Ovis aries Calponin-homology (CH) domain-containing protein (JEQ12_008362) [A0A836CU54]

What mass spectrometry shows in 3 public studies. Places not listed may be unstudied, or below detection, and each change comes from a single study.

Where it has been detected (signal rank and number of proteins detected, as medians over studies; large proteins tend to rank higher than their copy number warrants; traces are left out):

* lymphatic muscle cells; #7 of 770 (1 study)
* liver; #220 of 4800 (1 study)

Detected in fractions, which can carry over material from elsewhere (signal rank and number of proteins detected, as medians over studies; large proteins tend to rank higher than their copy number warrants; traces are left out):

* amniotic epithelial cells, microvesicle-depleted culture medium; #60 of 2100 (1 study)
* amniotic epithelial cells, culture medium; #72 of 2400 (1 study)